Sus scrofa ACSL5 Acyl-CoA synthetase long chain family member 5 [F1S5J8]

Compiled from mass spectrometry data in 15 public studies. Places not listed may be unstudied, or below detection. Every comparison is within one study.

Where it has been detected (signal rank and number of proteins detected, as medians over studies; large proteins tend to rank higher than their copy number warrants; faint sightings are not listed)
* oocytes  rank 280 of 1700 (1 study)
* lung  rank 730 of 6100 (1 study)
* jejunum  rank 790 of 3500 (1 study)
* lung  rank 960 of 4600 (1 study)
* jejunum  rank 530 of 1300 (1 study)
* proximal colon  rank 940 of 3500 (1 study)
* lung lower lobe  rank 930 of 3200 (1 study)
* lung upper lobe  rank 900 of 2900 (1 study)
* pancreatic ductal organoids  rank 1500 of 8300 (1 study)
* liver  rank 1000 of 3700 (2 studies, 810 to 1300)
* duodenum  rank 1100 of 3500 (1 study)
* cecum  rank 1200 of 3500 (1 study)
* distal colon  rank 1300 of 3200 (1 study)
* anterior pituitary cells  rank 1900 of 6400 (1 study)
* breast  rank 1300 of 2200 (1 study)
* stomach pylorus  rank 1600 of 3000 (1 study)
* peripheral blood mononuclear cells  rank 1700 of 2800 (1 study)
* stomach fundus  rank 1600 of 2400 (1 study)
* endometrium  rank 2500 of 5100 (1 study)

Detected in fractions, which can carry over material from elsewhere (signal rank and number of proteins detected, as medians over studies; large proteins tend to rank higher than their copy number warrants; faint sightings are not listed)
* liver, microsomes  rank 210 of 1800 (1 study)
* liver, microsomes  rank 390 of 1600 (1 study)

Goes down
* jejunum of 7-day-old piglets | PEDV infection vs uninfected control | 3.3× (n=7)

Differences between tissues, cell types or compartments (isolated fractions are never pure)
* gastrointestinal mucus of adult pig | jejunum vs proximal colon | 1.7× higher (n=3)